## Aerobic versus anaerobic proteome of wild-type Escherichia coli K-12 MG1655 in glucose minimal medium [1-322 of 645]

Wild-type Escherichia coli K-12 MG1655 was grown in glucose MOPS minimal medium with sufficient iron, sparged either with a gas mix containing oxygen or with an oxygen-free mix, and whole-cell proteins were compared. Without oxygen, E. coli ferments or respires with alternative electron acceptors using enzymes that are largely controlled by the oxygen-sensing regulators FNR and ArcA.

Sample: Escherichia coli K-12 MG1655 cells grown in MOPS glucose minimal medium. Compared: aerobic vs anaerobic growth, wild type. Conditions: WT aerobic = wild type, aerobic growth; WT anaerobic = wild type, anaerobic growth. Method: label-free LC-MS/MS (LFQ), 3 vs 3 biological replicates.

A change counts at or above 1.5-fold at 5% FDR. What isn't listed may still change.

Of 2528 proteins compared, 291 were higher and 354 lower in “WT aerobic” than in “WT anaerobic”.

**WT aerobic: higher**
- NADP/NAD-dependent aldehyde dehydrogenase PuuC (puuC) [P23883] [170×]
- tRNA uridine(34) hydroxylase (trhO) [Q8FIR7] [150×]
- Putrescine aminotransferase (patA) [P42588] [68×]
- Putative sulfur carrier protein TsuB (tsuB) [P33014] [55×]
- Gamma-glutamyl-gamma-aminobutyrate hydrolase PuuD (puuD) [P76038] [41×]
- Succinate dehydrogenase hydrophobic membrane anchor subunit (sdhD) [P0AC45] [32×]
- Cellulose biosynthesis protein BcsE (yhjS) [A0A0H2VC53] [32×]
- Isochorismate synthase EntC (entC) [P0AEJ2] [31×]
- Gamma-glutamylputrescine synthetase PuuA (puuA) [P78061] [30×]
- Biopolymer transport protein ExbD (exbD) [P0ABV3] [29×]
- Gamma-glutamylputrescine oxidoreductase (puuB) [P37906] [27×]
- Uncharacterized protein YciG (yciG) [P21361] [22×]
- Superoxide dismutase [Mn] (sodA) [P00448] [21×]
- Hypothetical oxidoreductase ydfI (c1968) [A0A0H2V7F2] [21×]
- Ferric enterobactin-binding periplasmic protein FepB (fepB) [P0AEL7] [19×]
- Probable zinc protease pqqL (pqqL) [A0A0H2V7F0] [18×]
- Thiosulfate sulfurtransferase GlpE (glpE) [P0A6V6] [17×]
- Cytochrome bo(3) ubiquinol oxidase subunit 1 (cyoB) [P0ABI9] [17×]
- Uncharacterized protein YbiU (ybiU) [P75791] [17×]
- Alpha-ketoglutarate permease (kgtP) [P0AEX3] [16×]
- Betaine aldehyde dehydrogenase (betB) [Q8FKI8] [15×]
- Probable malate:quinone oxidoreductase (mqo) [Q8FFQ5] [14×]
- Iron uptake system component EfeO (efeO) [Q8FJ35] [13×]
- Citrate lyase alpha chain (citF) [P75726] [12×]
- Inner membrane protein YlaC (ylaC) [P0AAS0] [11×]
- Uncharacterized protein YncE (yncE) [P76116] [11×]
- Ferrichrome outer membrane transporter/phage receptor (fhuA) [P06971] [9.7×]
- Ferric enterobactin transport ATP-binding protein FepC (fepC) [P23878] [9.3×]
- Iron(3+)-hydroxamate import ATP-binding protein FhuC (fhuC) [P07821] [9.2×]
- Fumarate hydratase class I, aerobic (fumA) [P0AC34] [8.5×]
- Enterobactin synthase component F (entF) [A0A0H2V5R2] [8.2×]
- Cyclic di-GMP-binding protein (yhjN) [A0A0H2VEI6] [7.9×]
- Protein TonB (tonB) [P02929] [7.9×]
- High-affinity branched-chain amino acid transport system permease protein LivM (livM) [P22729] [7.9×]
- Ribonuclease HI (rnhA) [P0A7Y5] [7.4×]
- Medium/long-chain acyl-CoA thioesterase YigI (yigI) [P0ADP3] [7.3×]
- Protein nucleotidyltransferase SelO (selO) [P77649] [7.2×]
- Hydroxycarboxylate dehydrogenase B (hcxB) [P30178] [7×]
- DNA polymerase III subunit chi (holC) [P28905] [6.5×]
- Protein YebF (yebF) [Q8CVZ5] [6.5×]
- Ribonucleoside-diphosphate reductase 2 subunit beta (nrdF) [P37146] [6.5×]
- Nucleoside diphosphate kinase (ndk) [P0A763] [6.3×]
- HTH-type transcriptional regulator GadW (gadW) [P63201] [6.2×]
- Catecholate siderophore receptor Fiu (fiu) [P75780] [6.2×]
- HTH-type transcriptional regulator PuuR (puuR) [P0A9U6] [6.2×]
- Uncharacterized protein YdiH (ydiH) [P64476] [6×]
- Carbonic anhydrase 2 (can) [P61517] [5.9×]
- Hypothetical transport protein yajR (yajR) [A0A0H2V4T7] [5.8×]
- Uncharacterized protein YheV (yheV) [P0ADW9] [5.7×]
- Soluble cytochrome b562 (cybC) [Q8CVG7] [5.7×]
- Probable D,D-dipeptide-binding periplasmic protein DdpA (ddpA) [P76128] [5.5×]
- Succinate--CoA ligase [ADP-forming] subunit beta (sucC) [P0A837] [5.5×]
- Sigma factor-binding protein Crl (crl) [Q8FKM4] [5.3×]
- Succinate--CoA ligase [ADP-forming] subunit alpha (sucD) [P0AGF0] [5.1×]
- Divalent-cation tolerance protein CutA (cutA) [Q8FAM7] [5.1×]
- Proofreading thioesterase EntH (entH) [P0A8Y9] [5×]
- Biopolymer transport protein ExbB (exbB) [P0ABU7] [4.9×]
- Succinate dehydrogenase flavoprotein subunit (sdhA) [P0AC42] [4.7×]
- Succinate dehydrogenase iron-sulfur subunit (sdhB) [P07014] [4.7×]
- Enterobactin synthase component E (entE) [A0A0H2V534] [4.7×]
- Cytochrome bo(3) ubiquinol oxidase subunit 2 (cyoA) [P0ABJ2] [4.6×]
- Luciferase-like monooxygenase (yhbW) [P0ADV6] [4.5×]
- Ribosome maturation factor RimP (rimP) [P0A8A9] [4.5×]
- 2-oxoglutarate dehydrogenase E1 component (sucA) [P0AFG4] [4.4×]
- Protein YceI (yceI) [Q8CW58] [4.4×]
- Ribonucleoside-diphosphate reductase 1 subunit alpha (nrdA) [P00452] [4.4×]
- Enterobactin synthase component B (entB) [A0A0H2V551] [4.3×]
- Dihydroneopterin triphosphate 2'-epimerase (folX) [P0AC20] [4.3×]
- ABC transporter ATP-binding/permease protein YojI (yojI) [P33941] [4.2×]
- Uncharacterized protein YebV (yebV) [P64504] [4.2×]
- Ribonucleoside-diphosphate reductase (nrdE) [A0A0H2VCA4] [4.2×]
- Diguanylate cyclase DgcM (dgcM) [P77302] [4.2×]
- Proline/betaine transporter (proP) [P0C0L7] [4.2×]
- Peptide methionine sulfoxide reductase MsrB (msrB) [P0A747] [4.2×]
- HTH-type transcriptional regulator IscR (iscR) [P0AGK9] [4.1×]
- Phosphomannomutase (manB) [P24175] [4×]
- Putative carboxymethylenebutenolidase (c4771) [A0A0H2VCZ2] [4×]
- UPF0253 protein YaeP (yaeP) [Q8FKZ8] [3.9×]
- Aconitate hydratase B (acnB) [P36683] [3.9×]
- Isocitrate dehydrogenase [NADP] (icd) [P08200] [3.8×]
- DUF1722 domain-containing protein (ybgA) [A0A0H2V591] [3.8×]
- Putative transport protein YbjL (ybjL) [P60870] [3.8×]
- Carboxyltransferase domain-containing protein (ybgJ) [A0A0H2V5A0] [3.8×]
- Ribosomal protein S12 methylthiotransferase accessory factor YcaO (ycaO) [P75838] [3.7×]
- Uncharacterized protein (yiiS) [A0A0H2VFH4] [3.6×]
- Uncharacterized HTH-type transcriptional regulator YiaG (yiaG) [P0A9V6] [3.6×]
- PKHD-type hydroxylase YbiX (ybiX) [P75779] [3.5×]
- Nitrogen regulatory protein GlnK (glnK) [P0AC56] [3.4×]
- Glycosyltransferase (c2559) [A0A0H2V8U0] [3.4×]
- Dihydrolipoyllysine-residue succinyltransferase component of 2-oxoglutarate dehydrogenase complex (sucB) [P0AFG6] [3.4×]
- Soluble pyridine nucleotide transhydrogenase (sthA) [Q8FB93] [3.3×]
- Isoaspartyl dipeptidase (iadA) [A0A0H2VFE5] [3.3×]
- Protein YobA (yobA) [P0AA58] [3.3×]
- ABC transporter ATP-binding protein ModF (modF) [P31060] [3.3×]
- dTDP-4-dehydrorhamnose reductase (rfbD) [P37760] [3.2×]
- Type II NADH:quinone oxidoreductase (ndh) [P00393] [3.2×]
- RNA polymerase sigma factor RpoS (rpoS) [P13445] [3.2×]
- Fumarate hydratase class II (fumC) [Q8FHA7] [3.2×]
- Malate dehydrogenase (mdh) [P61890] [3.2×]
- Glycine betaine/proline betaine transport system ATP-binding protein ProV (proV) [P14175] [3×]
- Phosphohistidine phosphatase SixA (sixA) [P76502] [3×]
- Thioredoxin 2 (trxC) [P0AGG5] [3×]
- Bifunctional NAD(P)H-hydrate repair enzyme Nnr (nnr) [P31806] [3×]
- Dihydrolipoyl dehydrogenase (lpdA) [P0A9P1] [3×]
- Threonylcarbamoyl-AMP synthase (tsaC) [Q8FD17] [2.9×]
- Putative peptide synthetase (c2459) [A0A0H2VAR6] [2.9×]
- Iron-sulfur cluster assembly scaffold protein IscU (iscU) [P0ACD5] [2.9×]
- Beta-lactamase (ampC) [P00811] [2.8×]
- 23S rRNA (guanine(745)-N(1))-methyltransferase (rlmA) [P36999] [2.8×]
- Cellulose biosynthesis protein BcsG (bcsG) [P37659] [2.8×]
- GTP cyclohydrolase 1 (folE) [P0A6T6] [2.8×]
- CDP-diacylglycerol pyrophosphatase (cdh) [Q8FBC8] [2.8×]
- ADP compounds hydrolase NudE (nudE) [P45799] [2.8×]
- Regulator of sigma D (rsd) [Q8FB76] [2.7×]
- Phosphoenolpyruvate synthase (ppsA) [A0A0H2V902] [2.7×]
- Homoserine kinase (thrB) [P00547] [2.7×]
- Glucose dehydrogenase (gcd) [A0A0H2V459] [2.7×]
- Cellulose biosynthesis protein BcsG (yhjU) [A0A0H2VEJ2] [2.7×]
- tRNA-dihydrouridine(16) synthase (dusC) [Q8FFV5] [2.6×]
- Leu/Ile/Val-binding protein (livJ) [P0AD97] [2.6×]
- Sulfate-binding protein (sbp) [A0A0H2VEH4] [2.6×]
- Sulfur carrier protein ThiS (thiS) [O32583] [2.6×]
- Protein NrdI (nrdI) [P0A773] [2.6×]
- 2,3-bisphosphoglycerate-dependent phosphoglycerate mutase (gpmA) [P62708] [2.6×]
- Sodium/proline symporter (putP) [P07117] [2.5×]
- Thiol peroxidase (tpx) [P0A863] [2.5×]
- Uncharacterized serine protease YdgD (ydgD) [P76176] [2.5×]
- Cysteine desulfurase IscS (iscS) [P0A6B8] [2.5×]
- Regulatory protein SdiA (sdiA) [P07026] [2.4×]
- Metalloprotease LoiP (loiP) [P25894] [2.4×]
- Molybdate-binding protein ModA (modA) [P37329] [2.4×]
- Uncharacterized protein YfdI (yfdI) [P76507] [2.4×]
- Prophage bactoprenol glucosyl transferase homolog (yfdH) [P77293] [2.4×]
- Small ribosomal subunit protein uS17 (rpsQ) [P0AG64] [2.4×]
- Sulfur carrier protein ThiS adenylyltransferase (thiF) [P30138] [2.3×]
- Ferrienterobactin receptor (fepA) [P05825] [2.3×]
- 5-aminovalerate transaminase (gabT) [A0A0H2VA09] [2.3×]
- sn-glycerol-3-phosphate import ATP-binding protein UgpC (ugpC) [P10907] [2.3×]
- Chorismate pyruvate-lyase (ubiC) [Q8FB35] [2.3×]
- Uncharacterized GST-like protein YibF (yibF) [P0ACA2] [2.3×]
- K(+)/H(+) antiporter NhaP2 (cvrA) [P76007] [2.3×]
- Uncharacterized protein YaeR (yaeR) [P52096] [2.3×]
- Uncharacterized protein YdhS (ydhS) [P77148] [2.3×]
- Dihydrolipoyllysine-residue acetyltransferase component of pyruvate dehydrogenase complex (aceF) [P06959] [2.2×]
- Iron-binding protein IscA (iscA) [P0AAC9] [2.2×]
- Sugar phosphatase YbiV (ybiV) [P75792] [2.2×]
- Protease 2 (ptrB) [P24555] [2.2×]
- Glycine betaine/proline betaine-binding periplasmic protein (proX) [P0AFM2] [2.2×]
- Uncharacterized protein YieE (yieE) [P0ADM9] [2.2×]
- Uncharacterized protein (yjdJ) [A0A0H2VD77] [2.2×]
- Phosphate starvation-inducible protein PsiF (psiF) [P0AFM5] [2.2×]
- Cell division protein ZapE (zapE) [P64612] [2.1×]
- Queuine tRNA-ribosyltransferase (tgt) [P0A848] [2.1×]
- D-serine/D-alanine/glycine transporter (cycA) [A0A0H2VDI7] [2.1×]
- Uncharacterized chaperone protein YegD (yegD) [P36928] [2.1×]

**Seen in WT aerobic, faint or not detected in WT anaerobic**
- Hypothetical transcriptional regulator ydcI (ycdI) [A0A0H2V790] [3/3 replicates]
- Oxygen-dependent choline dehydrogenase (betA) [P17444] [3/3 replicates]
- NmrA-like domain-containing protein (ytfG) [A0A0H2VG98] [3/3 replicates]
- Uncharacterized HTH-type transcriptional regulator YtfH (ytfH) [P0ACN2] [3/3 replicates]
- DNA gyrase inhibitor YacG (yacG) [Q8FL57] [3/3 replicates]
- Probable acetyl-CoA acetyltransferase (yqeF) [Q46939] [3/3 replicates]
- Uncharacterized protein (c3200) [A0A0H2VC90] [3/3 replicates]
- Multicopper oxidase CueO (cueO) [P36649] [3/3 replicates]
- Uncharacterized protein (c4513) [A0A0H2VC74] [3/3 replicates]
- Putative thioesterase (c2451) [A0A0H2V9R8] [3/3 replicates]
- Putative deoxyribose operon repressor (c0330) [A0A0H2V6D1] [3/3 replicates]

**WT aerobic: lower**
- Probable dimethyl sulfoxide reductase chain ynfF (ynfF) [A0A0H2V7P8] [3800×]
- Hydrogenase-1 large chain (hyaB) [P0ACD8] [560×]
- Probable anaerobic dimethyl sulfoxide reductase chain YnfG (ynfG) [P0AAJ2] [440×]
- Hydrogenase-2 small chain (hybO) [P69742] [300×]
- Dimethyl sulfoxide reductase DmsA (dmsA) [P18775] [210×]
- Hydrogenase-1 small chain (hyaA) [P69740] [140×]
- Cytochrome c-552 (nrfA) [Q8CVI1] [130×]
- Cold shock-like protein cspB (cspB) [A0A0H2V9S9] [120×]
- Ubiquinone biosynthesis protein UbiU (ubiU) [P45527] [120×]
- PTS EIIB type-2 domain-containing protein (c0335) [A0A0H2V6D8] [100×]
- YjjI protein (yjjI) [A0A0H2VFH7] [100×]
- Nickel-binding periplasmic protein (nikA) [A0A0H2VBZ7] [94×]
- Fumarate hydratase class I (fumB) [A0A0H2VDK4] [72×]
- Cation efflux system protein CusC (cusC) [P77211] [65×]
- Cation efflux system protein CusF (cusF) [Q8CWA3] [63×]
- Outer membrane protein assembly factor BamB (yfgL) [A0A0H2V9M1] [62×]
- Putative dehydratase subunit YjiM (yjiM) [P39384] [47×]
- Cation efflux system protein CusB (cusB) [Q8CWA2] [46×]
- Anaerobic dimethyl sulfoxide reductase chain B (dmsB) [P18776] [41×]
- Nitrite reductase (NADH) small subunit (nirD) [P0A9I8] [41×]
- Nitrate reductase molybdenum cofactor assembly chaperone NarJ (narJ) [P0AF26] [36×]
- Respiratory nitrate reductase 1 alpha chain (narG) [P09152] [36×]
- Uncharacterized protein YdjY (ydjY) [P76220] [34×]
- Cation efflux system protein CusA (cusA) [Q8FK36] [34×]
- nitrate reductase (quinone) (narH) [A0A0H2V6X0] [31×]
- ATP-dependent dethiobiotin synthetase BioD 2 (bioD2) [P0A6E9] [31×]
- Nitrite reductase [NAD(P)H] large subunit (nirB) [A0A0H2VBR9] [30×]
- Putative dimethyl sulfoxide reductase chain ynfE (ynfE) [A0A0H2V7F7] [29×]
- Nitrate/nitrite antiporter NarK (narK) [P10903] [25×]
- Putative selenoprotein YdfZ (ydfZ) [P64464] [25×]
- Anaerobic ribonucleoside-triphosphate reductase-activating protein (nrdG) [P0A9N8] [23×]
- Cold shock-like protein CspG (cspG) [P0A979] [23×]
- NAD-dependent dihydropyrimidine dehydrogenase subunit PreT (preT) [P76440] [21×]
- Hydrogenase maturation factor HypD (hypD) [P24192] [19×]
- L-asparaginase 2 (ansB) [P00805] [19×]
- N-acetylmuramic acid 6-phosphate etherase (murQ) [Q8FFB0] [18×]
- Peptidase E (pepE) [Q8FB55] [17×]
- Putative oxidoreductase AegA (aegA) [P37127] [16×]
- Ubiquinone biosynthesis accessory factor UbiT (ubiT) [P64600] [16×]
- Thiosulfate sulfurtransferase YnjE (ynjE) [P78067] [15×]
- Hydrogenase 2 maturation protease (hybD) [P37182] [14×]
- Oxidoreductase YdhF (ydhF) [P76187] [14×]
- Hydrogenase-2 large chain (hybC) [P0ACE0] [14×]
- Oligopeptide transport system permease protein OppB (oppB) [P0AFH3] [14×]
- Hydrogenase maturation factor HypB (hypB) [P0AAN4] [13×]
- Glycerol dehydrogenase (gldA) [P0A9S6] [11×]
- Multidrug resistance protein MdtF (mdtF) [P37637] [9.5×]
- Altronate oxidoreductase (uxaB) [P0A6L7] [9.1×]
- Anaerobic ribonucleoside-triphosphate reductase (nrdD) [P28903] [9×]
- Cellulose synthase operon protein C (yhjL) [A0A0H2VBS4] [8.9×]
- Fumarate reductase iron-sulfur subunit (frdB) [P0AC48] [8.9×]
- Cytochrome c-type protein NapC (napC) [P0ABL6] [8.9×]
- KpsT protein (kpsT) [A0A0H2VAR2] [8.8×]
- Oligopeptide transport ATP-binding protein oppD (oppD) [A0A0H2V700] [8.6×]
- Electron transport protein HydN (hydN) [P0AAK5] [8.5×]
- 3-hydroxy-5-phosphonooxypentane-2,4-dione thiolase (lsrF) [P76143] [8.5×]
- Uncharacterized protein YcbJ (ycbJ) [P0AB03] [8.2×]
- ATP binding cassette (ABC) transporter homolog (iroC) [A0A0H2V707] [8.2×]
- Uncharacterized protein YciY (yciY) [Q8FHW7] [8.1×]
- Carbamoyltransferase HypF (hypF) [A0A0H2VBG4] [7.9×]
- PTS system trehalose-specific EIIBC component (treB) [P36672] [7.7×]
- Multidrug resistance protein MdtE (mdtE) [P37636] [7×]
- UPF0231 protein YacL (yacL) [Q8FL40] [6.8×]
- Fumarate reductase flavoprotein subunit (frdA) [A0A0H2VDV7] [6.8×]
- Cytochrome bd-I ubiquinol oxidase subunit 2 (cydB) [P0ABK3] [6.5×]
- Phytase AppA (appA) [P07102] [6.4×]
- Putative sugar-phosphate isomerase (c0318) [A0A0H2V4G0] [6.3×]
- Protein YnjB (ynjB) [P76223] [6.2×]
- HTH-type transcriptional regulator PrsX (prsX) [P62089] [6.1×]
- Protein YchN (ychN) [A0A0H2V835] [6.1×]
- Uncharacterized protein YecH (yecH) [P46887] [5.8×]
- Putative conserved protein (c4537) [A0A0H2VC65] [5.8×]
- Hydroxypyruvate isomerase (hyi) [P30147] [5.6×]
- Regulatory protein (pgtC) [A0A0H2VDQ6] [5.5×]
- Aspartate ammonia-lyase (aspA) [P0AC39] [5.5×]
- Galactarate dehydratase (L-threo-forming) (garD) [P39829] [5.5×]
- PTS system galactitol-specific EIIC component (gatC) [P69831] [5.4×]
- Bifunctional aldehyde-alcohol dehydrogenase AdhE (adhE) [P0A9Q7] [5.3×]
- Lipoprotein BsmA (bsmA) [P39297] [5.3×]
- Fe(2+) transport protein A (feoA) [P0AEL4] [5.3×]
- Peptidase T (pepT) [P29745] [5.3×]
- tRNA-specific adenosine deaminase (tadA) [P68398] [5.1×]
- N-succinylglutamate 5-semialdehyde dehydrogenase (astD) [P76217] [5.1×]
- Acetate kinase (ackA) [P0A6A4] [4.9×]
- Pyridoxine 5'-phosphate synthase (pdxJ) [P0A794] [4.9×]
- Glutamate/gamma-aminobutyrate antiporter (gadC) [Q8FHG6] [4.9×]
- Osmotically-inducible lipoprotein B (osmB) [P0ADA8] [4.9×]
- Autoinducer 2-binding protein LsrB (lsrB) [P76142] [4.8×]
- Surface composition regulator (glgS) [P64243] [4.8×]
- Protein ynjB (c2155) [A0A0H2VA31] [4.8×]
- Pyridoxal phosphate homeostasis protein (yggS) [P67081] [4.7×]
- PTS system N-acetylmuramic acid-specific EIIBC component (murP) [Q8FFA9] [4.6×]
- Glutamate decarboxylase alpha (gadA) [P69909] [4.6×]
- Prophage lipoprotein Bor homolog (borD) [P77330] [4.5×]
- Tryptophanase (tnaA) [P0A853] [4.5×]
- DNA protection during starvation protein (dps) [P0ABT2] [4.5×]
- Peptidoglycan-associated lipoprotein (pal) [P0A912] [4.5×]
- Formate acetyltransferase 1 (pflB) [P09373] [4.4×]
- Murein DD-endopeptidase MepH (mepH) [P76190] [4.4×]
- PTS system mannose-specific EIID component (manZ) [P69805] [4.3×]
- Phosphate acetyltransferase (pta) [A0A0H2V9A8] [4.2×]
- Glutamate decarboxylase beta (gadB) [Q8FHG5] [4.2×]
- UPF0381 protein YfcZ (yfcZ) [P0AD34] [4.2×]
- Lactaldehyde reductase (fucO) [P0A9S1] [4.2×]
- Glutamine transport system permease protein GlnP (glnP) [P0AEQ7] [4.1×]
- Fructose-bisphosphate aldolase class 1 (fbaB) [P0A992] [4.1×]
- Ubiquinone biosynthesis protein UbiV (ubiV) [P45475] [4.1×]
- L-serine dehydratase 2 (sdaB) [P30744] [4.1×]
- L-arabinose-binding periplasmic protein (araF) [A0A0H2V9F0] [4×]
- Universal stress protein G (uspG) [Q8FK07] [3.9×]
- Carbamoyl dehydratase HypE (hypE) [P24193] [3.9×]
- N-acetylneuraminate lyase 2 (nanA2) [Q8FDU7] [3.9×]
- Uncharacterized protein YbdF (ybdF) [P0AAT2] [3.9×]
- Oligopeptide transport ATP-binding protein oppF (oppF) [A0A0H2V854] [3.9×]
- UPF0337 protein YjbJ (yjbJ) [Q8FB32] [3.9×]
- Proton/glutamate-aspartate symporter (gltP) [P21345] [3.8×]
- Hypothetical oxidoreductase yqhD (yqhD) [A0A0H2VB27] [3.8×]
- Protein phosphatase CheZ (cheZ) [P0A9I0] [3.8×]
- Uncharacterized protein YdcH (ydcH) [P0ACW6] [3.8×]
- Bacterial non-heme ferritin (ftnA) [P0A999] [3.8×]
- Galactofuranose-binding protein YtfQ (ytfQ) [P39325] [3.7×]
- Uncharacterized protein YhhA (yhhA) [P0ADX7] [3.6×]
- Oligopeptide transport system permease protein OppC (oppC) [A0A0H2V993] [3.6×]
- 2-oxoadipate dioxygenase/decarboxylase (ydcJ) [P76097] [3.6×]
- Uncharacterized protein YmgD (ymgD) [P0AB47] [3.6×]
- Arginine N-succinyltransferase (astA) [P0AE37] [3.6×]
- Cold shock protein CspA (cspA) [P0A9Y0] [3.6×]
- Probable multidrug ABC transporter ATP-binding protein YbhF (ybhF) [P0A9U1] [3.5×]
- Hydrogenase 3 maturation protease (hycI) [P0AEV9] [3.5×]
- Pyruvate kinase II (pykA) [P21599] [3.5×]
- Glyoxylate carboligase (gcl) [P0AEP7] [3.5×]
- Periplasmic nitrate reductase, electron transfer subunit (napB) [P0ABL3] [3.4×]
- Probable quinol monooxygenase YgiN (ygiN) [P0ADU2] [3.4×]
- Protein YjdN (yjdN) [P16681] [3.4×]
- Transcriptional regulatory protein CusR (cusR) [P0ACZ9] [3.4×]
- Nitrate/nitrite response regulator protein NarP (narP) [P31802] [3.4×]
- Aldehyde dehydrogenase B (aldB) [P37685] [3.3×]
- Probable HTH-type transcriptional regulator LrhA (lrhA) [A0A0H2V9A1] [3.2×]
- ATP-dependent 6-phosphofructokinase isozyme 1 (pfkA) [Q8FBD0] [3.2×]
- Sensor histidine kinase CusS (cusS) [Q8FK37] [3.2×]
- Multiphosphoryl transfer protein (fruB) [P69811] [3.1×]
- Cytochrome bd-I ubiquinol oxidase subunit 1 (cydA) [P0ABK0] [3×]
- Acyl-CoA thioester hydrolase YbgC (ybgC) [P0A8Z4] [3×]
- Probable Sec-independent protein translocase protein TatE (tatE) [P0A844] [3×]
- Outer membrane protein Slp (slp) [P37194] [2.9×]
- PTS system fructose-specific EIIB'BC component (fruA) [P20966] [2.9×]
- Putative transcriptional repressor (c1760) [A0A0H2V7A4] [2.9×]
- L-serine dehydratase 1 (sdaA) [P16095] [2.8×]
- HTH-type transcriptional regulator DctR (dctR) [Q8FCK2] [2.8×]
- Cytochrome c-type biogenesis protein CcmE (ccmE) [P69491] [2.8×]
- UPF0304 protein YfbU (yfbU) [P0A8W9] [2.8×]
- 3-hydroxydecanoyl-[acyl-carrier-protein] dehydratase (fabA) [P0A6Q3] [2.8×]
- mRNA endoribonuclease toxin LS (rnlA) [P52129] [2.8×]
- Transcriptional regulator GadE (gadE) [P63205] [2.8×]
- Protein/nucleic acid deglycase 1 (hchA) [P31658] [2.7×]
- L-amino acid N-acetyltransferase AaaT (aaaT) [P46854] [2.7×]

Under oxygen, anaerobic respiratory enzymes are much lower: DMSO reductases, hydrogenases 1 and 2, nitrate reductase NarGHJ and nitrite reductases NrfA and NirBD. The CusCFBA copper efflux system, which is most needed without oxygen, is also lower. Aerobic growth raises cytochrome bo3 oxidase CyoB, manganese superoxide dismutase SodA, malate:quinone oxidoreductase and the Puu putrescine degradation pathway, and some iron-uptake proteins such as EntC and FepB also rise, consistent with lower iron availability in air.